WDR12 Ribosome biogenesis protein WDR12, Bos taurus

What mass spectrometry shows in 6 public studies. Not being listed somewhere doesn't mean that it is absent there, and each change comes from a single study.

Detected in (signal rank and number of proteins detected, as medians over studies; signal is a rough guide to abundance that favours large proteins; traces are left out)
  MDBK cells (Bos taurus with Caprine alphaherpesvirus 1)  #1300 of 3100 (1 study)
  granulosa cells  #1600 of 4100 (1 study)
  blastocyst  #1200 of 2300 (1 study)
  MDBK cells  #1500 of 3100 (1 study)
  myoblasts  #2300 of 4800 (1 study)
  testis  #2500 of 4400 (1 study)
  submandibular gland  #2100 of 3100 (1 study)

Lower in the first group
  conventional differentiation medium vs undifferentiated myoblasts in myoblast medium [primary bovine myoblast lines derived from skeletal muscle and expanded in culture]: 1.6× (n=2)